Polar metabolites in whole mouse brain after saline infusion without irradiation (positive-ion LC-MS)

Mice received saline infusions over two weeks as the control for an iron-overload model and were not irradiated. Whole brains were taken and extracted with cold methanol, acetonitrile and water, and the extract was profiled by reversed-phase LC-MS in positive ion mode. These animals are the baseline for studying how total-body irradiation and iron loading alter tissue metabolism.

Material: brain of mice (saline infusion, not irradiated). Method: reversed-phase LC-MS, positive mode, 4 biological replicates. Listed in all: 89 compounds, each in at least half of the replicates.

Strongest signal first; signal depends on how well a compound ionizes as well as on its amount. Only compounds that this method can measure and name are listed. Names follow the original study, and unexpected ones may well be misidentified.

| rank | name |
| --- | --- |
| 1 | Glutamic acid |
| 2 | Hypoxanthine |
| 3 | Choline |
| 4 | Glutamine |
| 5 | Glutathione |
| 6 | Nicotinamide |
| 7 | CAR 2:0 |
| 8 | Alanine |
| 9 | Adenosine |
| 10 | Leucine or Isoleucine |
| 11 | Carnitine |
| 12 | Proline |
| 13 | Aspartic acid |
| 14 | Valine |
| 15 | Inosine |
| 16 | 5-Hydroxyisouric acid |
| 17 | Methionine |
| 18 | Phenylalanine |
| 19 | Acetylcholine |
| 20 | Creatinine |
| 21 | Tyrosine |
| 22 | Tryptophan |
| 23 | Lysine |
| 24 | Guanosine |
| 25 | Histidine |
| 26 | Threonine |
| 27 | Glycine |
| 28 | Cysteine |
| 29 | Serine |
| 30 | Arginine |
| 31 | Guanine |
| 32 | Allantoic acid |
| 33 | Carnosine |
| 34 | Picolinic acid |
| 35 | 6-Phosphogluconic acid |
| 36 | Xanthine |
| 37 | CAR 3:0 |
| 38 | Phosphoserine |
| 39 | NAD+ |
| 40 | Indole-3-acetic acid |
| 41 | CAR 20:4 |
| 42 | Cytidine |
| 43 | Citrulline |
| 44 | gamma-Glutamyl-gamma-aminobutyric acid |
| 45 | gamma-Glutamylcysteine |
| 46 | N-Acetylornithine |
| 47 | CAR 4:0 |
| 48 | CAR 16:0 |
| 49 | Spermidine |
| 50 | Cysteinylglycine |
| 51 | Guanidoacetic acid |
| 52 | CAR 4:0;OH |
| 53 | CAR 5:0;OH |
| 54 | CAR 14:0 |
| 55 | 5,6-Dihydrouracil |
| 56 | CAR 18:1 |
| 57 | S-Adenosylhomocysteine |
| 58 | Cytosine |
| 59 | ADP-ribose |
| 60 | Asparagine |
| 61 | Sphingosine |
| 62 | CAR 4:0;DC |
| 63 | CAR 16:1 |
| 64 | CAR 12:0 |
| 65 | CAR 6:0 |
| 66 | Spermine |
| 67 | 5'-Phosphoribosyl-N-formylglycinamide |
| 68 | 2-Oxoarginine |
| 69 | CAR 14:1 |
| 70 | 5-Hydroxyindoleacetic acid |
| 71 | S-Adenosylmethionine |
| 72 | CAR 18:0 |
| 73 | Indoxyl |
| 74 | CoA 18:2 |
| 75 | CAR 8:0 |
| 76 | Indole |
| 77 | Indole-3-acetaldehyde |
| 78 | NADP+ |
| 79 | 6-Hydroxykynurenic acid |
| 80 | Pantetheine |
| 81 | FMN |
| 82 | Pyridoxamine 5'-phosphate |
| 83 | Indolepyruvic acid |
| 84 | Epinephrine |
| 85 | gamma-Glutamylputrescine |
| 86 | CAR 10:1 |
| 87 | Serotonin |
| 88 | CAR 12:1 |
| 89 | Pantetheine 4'-phosphate |

Glutamate, glutamine, choline and glutathione rank near the top, as expected for neural tissue rich in excitatory transmitter and antioxidant. Acetylcholine and the polyamines spermidine and spermine are also detected. High hypoxanthine and inosine are typical of brain, where ATP is rapidly broken down to purine bases between death and freezing.